**General transcription factor IIF subunit 2 (GTF2F2) in Chlorocebus sabaeus**

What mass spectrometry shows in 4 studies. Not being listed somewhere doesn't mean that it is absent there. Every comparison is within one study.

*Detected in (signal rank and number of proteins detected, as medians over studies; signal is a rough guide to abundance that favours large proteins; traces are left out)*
- Vero E6 cells | rank 1500 of 5100 (2 studies, 1400 to 1600)
- Vero E6 cells (Chlorocebus sabaeus with Severe acute respiratory syndrome coronavirus 2) | rank 1600 of 4400 (3 studies, 1600 to 2200)
- COS-7 cells | rank 2600 of 7900 (1 study)